**MET1 – Uroporphyrinogen-III C-methyltransferase, Candida albicans**

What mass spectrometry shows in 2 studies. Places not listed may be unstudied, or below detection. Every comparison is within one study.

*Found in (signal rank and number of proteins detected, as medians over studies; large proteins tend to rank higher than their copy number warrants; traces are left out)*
cultured cells [no. 1100 of 3900 (2 studies, 680 to 1500)]

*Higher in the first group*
Candida albicans cells; 15 min copper stress vs before copper, wild type: 2.4× (n=3)
Candida albicans cells; 60 min copper stress vs before copper, wild type: 2× (n=2)